**MTTP (Microsomal triglyceride transfer protein large subunit) in Homo sapiens**

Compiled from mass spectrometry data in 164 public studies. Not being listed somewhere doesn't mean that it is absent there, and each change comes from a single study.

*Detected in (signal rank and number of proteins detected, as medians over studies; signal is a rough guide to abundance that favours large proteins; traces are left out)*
* jejunal enterocytes: rank 31 of 6200 (1 study)
* Huh7 cells (Homo sapiens with MERS coronavirus): rank 34 of 6900 (1 study)
* Huh7 cells (Homo sapiens with Severe acute respiratory syndrome coronavirus 2): rank 48 of 7600 (1 study)
* Huh7 cells (Homo sapiens with SARS coronavirus): rank 69 of 6500 (1 study)
* intestinal organoid monolayers (Homo sapiens with microbial community): rank 77 of 6300 (1 study)
* small intestine epithelium: rank 29 of 890 (1 study)
* jejunal mucosa: rank 81 of 6400 (1 study)
* ileum: rank 68 of 3500 (1 study)
* hepatocytes: rank 87 of 3500 (7 studies, 56 to 320)
* hepatic progenitor cells: rank 97 of 3400 (1 study)
* liver microtissues: rank 62 of 1300 (1 study)
* liver spheroids: rank 120 of 3700 (2 studies)
* ileal surface epithelium: rank 64 of 1100 (1 study)
* terminal ileum: rank 84 of 1500 (1 study)
* liver: rank 180 of 4700 (21 studies, middle half 120 to 280)
* primary hepatocytes: rank 180 of 4900 (3 studies, 160 to 260)
* choroid plexus organoids: rank 220 of 6300 (1 study)
* differentiated neural progenitor cells: rank 240 of 5900 (1 study)
* SW1463 cells: rank 340 of 8600 (1 study)
* hepatocyte spheroids: rank 230 of 3200 (3 studies, 84 to 340)
* LGG275 astrocytoma cells: rank 300 of 5300 (1 study)
* duodenum: rank 150 of 1300 (2 studies, 130 to 180)
* HepAD38 cells: rank 280 of 4400 (1 study)
* Huh7 cells: rank 330 of 5600 (12 studies, middle half 140 to 560)
* induced hepatocytes: rank 340 of 5900 (1 study)
* HepG2 cells: rank 370 of 6400 (18 studies, middle half 230 to 880)
* Hep3B2.1-7 cells: rank 420 of 6600 (1 study)
* iPSC-derived neuronal cells: rank 470 of 7600 (1 study)
* metastatic pancreatic ductal adenocarcinoma tumor: rank 570 of 7000 (1 study)
* Huh7 cells (Homo sapiens with Dengue virus): rank 300 of 1800 (1 study)
* Huh-7 Lunet cells: rank 390 of 2700 (1 study)
* Huh1 cells: rank 610 of 5900 (2 studies, 270 to 950)
* hepatocyte-like cells: rank 460 of 3300 (1 study)
* feces: rank 220 of 610 (1 study)
* kidney tubulointerstitium: rank 910 of 6800 (1 study)
* C3A cells: rank 650 of 3400 (1 study)
* Huh7 cells (Homo sapiens with Poliovirus): rank 470 of 1800 (1 study)
* HepaRG cells: rank 560 of 2200 (3 studies, 310 to 650)
* bile: rank 560 of 2000 (2 studies, 440 to 690)
* iPSC-derived cardioids: rank 910 of 4600 (1 study)
* esophagus: rank 700 of 2500 (2 studies, 170 to 1200)
* Huh7 cells (Homo sapiens with Zika virus): rank 620 of 1800 (1 study)
* iPSC-derived neural cells: rank 1400 of 8300 (1 study)
* pancreatic duct-like organoids: rank 1200 of 5200 (2 studies, 540 to 1900)
* colon goblet cells: rank 1500 of 6800 (1 study)
* intestine: rank 880 of 2400 (2 studies, 140 to 1600)
* liver metastasis: rank 1600 of 7000 (1 study)
* kidney cortex: rank 1300 of 4600 (2 studies, 1200 to 1500)
* Caco-2 cells: rank 1500 of 4700 (4 studies, 260 to 3800)
* GSC456 glioblastoma stem cells: rank 1800 of 7000 (1 study)
* kidney tubules: rank 1600 of 5000 (1 study)
* SNU-423 cells: rank 1900 of 6600 (1 study)
* Caco-2 cells (Homo sapiens with Severe acute respiratory syndrome coronavirus 2): rank 2000 of 6300 (2 studies, 310 to 3700)
* lentoid bodies: rank 2400 of 8700 (1 study)
* granulosa cells: rank 1800 of 4600 (3 studies, 1600 to 2000)
* cerebral organoids: rank 1900 of 5400 (3 studies, 1200 to 3500)
* cardiac organoids: rank 1700 of 3700 (1 study)
* kidney: rank 1800 of 4200 (4 studies, 940 to 2000)
* LS174T cells: rank 2200 of 6000 (1 study)
* LP-1 cells: rank 2700 of 8100 (1 study)
* neural progenitor cells: rank 2600 of 7500 (2 studies, 2500 to 2600)
* cortical organoids: rank 2200 of 4900 (2 studies, 1900 to 2400)
* diffuse intrinsic pontine glioma cells: rank 1800 of 3300 (1 study)
* sperm: rank 2400 of 4500 (4 studies, 460 to 3200)
* iPSC-derived astrocytes (Homo sapiens with JC polyomavirus): rank 3300 of 7600 (1 study)
* bile duct: rank 2700 of 4600 (1 study)
* iPSC-derived astrocytes: rank 3100 of 6100 (2 studies)
* pancreatic stellate cells: rank 2600 of 4200 (1 study)
* stem cell-derived islets: rank 2700 of 4700 (1 study)
* iPSC-derived dopaminergic neurons: rank 3800 of 8800 (1 study)
* pluripotent stem cell-derived neurons: rank 2700 of 4100 (1 study)
* Calu-3 cells: rank 3700 of 7400 (1 study)
* Calu-3 cells (Homo sapiens with Severe acute respiratory syndrome coronavirus 2): rank 4000 of 7400 (1 study)
* colon organoids: rank 4000 of 7500 (1 study)
* intestinal epithelial cell monolayers: rank 3400 of 5500 (1 study)
* heart left ventricle: rank 3500 of 5500 (1 study)
* NCI-H2030 cells: rank 3800 of 6200 (1 study)
* melanoma: rank 4100 of 7400 (2 studies, 3900 to 4300)
* LS180 cells: rank 5000 of 11000 (1 study)
* glioblastoma cells: rank 4100 of 6800 (2 studies, 4000 to 4300)
* HCCLM3 cells: rank 3800 of 5800 (1 study)
* iPSC-derived cardiomyocytes: rank 5300 of 11000 (1 study)
* MIA PaCa-2 cells: rank 4800 of 8600 (1 study)
* LPS141 cells: rank 4300 of 6600 (1 study)
* colorectal tumor: rank 4700 of 7000 (2 studies, 2600 to 6900)
* gastric cancer cell lines: rank 4900 of 7500 (1 study)

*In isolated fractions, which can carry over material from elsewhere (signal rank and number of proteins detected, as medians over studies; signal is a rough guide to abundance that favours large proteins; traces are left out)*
* liver, microsomes: rank 22 of 3800 (1 study)
* liver, low-speed pellet: rank 84 of 3600 (1 study)
* Huh7 cells, cytoplasm: rank 160 of 5700 (1 study)
* HepG2 cells, mitochondria: rank 180 of 1700 (1 study)
* virions (Zaire ebolavirus with Homo sapiens): rank 310 of 3300 (1 study)
* liver, RIPA-soluble fraction: rank 260 of 2200 (1 study)
* liver, mitochondria: rank 130 of 480 (1 study)
* Caco-2 cells, membranes: rank 420 of 2600 (1 study)
* MIHA cells, extracellular vesicles: rank 410 of 1800 (1 study)
* Caco-2 cells, culture medium: rank 500 of 2000 (1 study)
* liver, RIPA-insoluble fraction: rank 460 of 1600 (1 study)
* amniotic fluid, extracellular vesicles: rank 910 of 4100 (2 studies, 600 to 1200)

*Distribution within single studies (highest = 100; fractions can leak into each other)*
* liver cancer cell lines 100, stomach cancer cell lines 7, pleura cancer cell lines 7
* hepatocytes 100, Kupffer cells 9
* Caco-2 cells membranes 100
* Huh7 cells 100, HuH-1 cells 61, Hep3B cells 46, HepG2 cells 32, down to HLE cells 1

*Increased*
* TGFB1 (10 ng/mL, 48 h) vs untreated [human HCCLM3 hepatocellular carcinoma cells]: 2.6-fold (n=3)
* induced hepatocytes vs iPSCs, both control [induced hepatocytes differentiated from human iPSCs in culture vs human induced pluripotent stem cells]: 3.6-fold (n=5)
* day 14 of neuronal induction vs undifferentiated iPSCs [human iPSC-derived cells carrying doxycycline-inducible NGN2, cultured feeder-free]: quantified only in Day 14 neurons (n=3)
* day 9 of differentiation vs day 0 iPSCs [human Ff-I01 iPSCs differentiated into hepatocyte-like cells in 2D culture]: 2.7-fold (n=3)
* day 11 of differentiation vs day 0 iPSCs [human Ff-I01 iPSCs differentiated into hepatocyte-like cells in 2D culture]: 31-fold (n=3)
* day 13 of differentiation vs day 0 iPSCs [human Ff-I01 iPSCs differentiated into hepatocyte-like cells in 2D culture]: 110-fold (n=3)
* day 17 of differentiation vs day 0 iPSCs [human Ff-I01 iPSCs differentiated into hepatocyte-like cells in 2D culture]: 150-fold (n=2)
* day 21 of differentiation vs day 0 iPSCs [human Ff-I01 iPSCs differentiated into hepatocyte-like cells in 2D culture]: 130-fold (n=3)
* basal-out suspension culture vs Matrigel culture, both in differentiation medium for 6 days [human jejunal enteroids derived from adult stem cells]: 46-fold (n=4)
* apical-out suspension culture vs Matrigel culture, both in differentiation medium for 6 days [human jejunal enteroids derived from adult stem cells]: 51-fold (n=4)
* hepatocellular carcinoma vs intrahepatic cholangiocarcinoma on normal liver [fresh-frozen tumour tissue from patients with liver or bile duct cancers]: 11-fold (n=6)
* IFN-γ (24 h) vs no IFN-γ, both with negative control siRNA [human NCI-H1944 lung adenocarcinoma cells]: 3.5-fold (n=3)
* IFN-γ (48 h) vs no IFN-γ, both with negative control siRNA [human NCI-H1944 lung adenocarcinoma cells]: 4.2-fold (n=3)
* IFN-γ (24 h) vs no IFN-γ, both with PTP4A1 siRNA [human NCI-H1944 lung adenocarcinoma cells]: 2.2-fold (n=3)
* IFN-γ (48 h) vs no IFN-γ, both with PTP4A1 siRNA [human NCI-H1944 lung adenocarcinoma cells]: 2.5-fold (n=3)
* day 3 vs day 0 of neuronal induction, 2D culture [human ReNcell neural stem cells differentiated into neurons]: 2.6-fold (n=2)
* day 8 vs day 0 of neuronal induction, 2D culture [human ReNcell neural stem cells differentiated into neurons]: 5.3-fold (n=2)
* day 18 vs day 0 of neuronal induction, 2D culture [human ReNcell neural stem cells differentiated into neurons]: 6.2-fold (n=2)
* day 3 vs day 0 of neuronal induction, 3D culture [human ReNcell neural stem cells differentiated into neurons]: 2.1-fold (n=2); this study has 2 more such comparisons

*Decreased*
* term vs second trimester gestation [extracellular vesicles isolated from human amniotic fluid]: 2.7-fold (n=6)
* PIM3 overexpression vs empty vector control [stably transduced human cultured cells]: 3.7-fold (n=3)
* Barrett's esophagus vs normal esophagus [esophageal biopsies from humans]: 6.9-fold (n=5)
* HNF4A DNA-binding domain deletion vs wild type, at day 16 [immature hepatocytes (day 16 of differentiation) derived from human embryonic stem cells]: quantified only in Day 16 WT (n=4)
* ulcer edge vs paired non-involved tissue [ileal biopsies from patients with Crohn's disease]: 2.1-fold (n=8)
* chromophobe renal cell carcinoma tumour vs adjacent healthy kidney tissue [adjacent non-tumour kidney tissue from patients with chromophobe renal cell carcinoma]: quantified only in healthy kidney (n=10)
* hepatocellular carcinoma tumor vs adjacent non-tumor tissue [liver tissue from patients with hepatocellular carcinoma]: 3.7-fold (n=124)
* hepatocellular carcinoma tumor vs matched adjacent non-tumor tissue [liver tissue of hepatocellular carcinoma patients]: 3.5-fold (n=8)
* lymphocyte-rich hepatocellular carcinoma vs adjacent normal tissue [formalin-fixed paraffin-embedded liver tissue from patients with hepatocellular carcinoma]: 2.2-fold (n=13)
* hepatocellular carcinoma tumor vs adjacent non-tumorous liver [immune cell-depleted cell pellets (tumor, hepatocyte and stromal cells) from liver tissue of patients with hepatocellular carcinoma]: 2.1-fold (n=29)
* severe alcohol-related hepatitis vs healthy liver [RIPA-soluble protein fraction of human liver tissue]: 2.4-fold (n=11)
* CL1-5 cell line vs CL1-0 cell line [membrane proteins from human lung adenocarcinoma cell lines]: quantified only in CL1-0 (n=3)
* day 59 duct-like organoids vs day 13 pancreatic progenitors [pancreatic cells differentiated in vitro from human embryonic stem cell line HUES8]: 2.9-fold (n=3)

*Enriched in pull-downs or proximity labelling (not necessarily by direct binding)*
* surface-biotinylated capture vs control capture, hypoxia [streptavidin pull-downs from patient-derived glioblastoma culture U3017MG]: quantified only in Surface hypoxia (n=3)

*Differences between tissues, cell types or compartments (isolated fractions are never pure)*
* Huh-7 Lunet hepatoma cells vs HEK293 cells [Homo sapiens]: quantified only in Huh-7 Lunet (n=4)
* CD44-negative GLAST-negative oligodendrocyte-like cells vs CD44-positive GLAST-positive astrocyte-like cells [sorted cells of the IDH1-mutant astrocytoma-derived line LGG275 after growth factor withdrawal]: 1.6-fold lower (n=3)
* liver sinusoidal endothelial cells vs hepatocytes [Homo sapiens]: quantified only in Hepatocytes (n=3)

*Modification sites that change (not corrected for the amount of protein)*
* T783 and/or T787 and/or T788 phosphorylation (P55157): kinase-dead DYRK1A(K188R)-SFB vs wild-type DYRK1A-SFB overexpression [human RPE-1 retinal pigment epithelial cells]: 1.7-fold lower (n=4)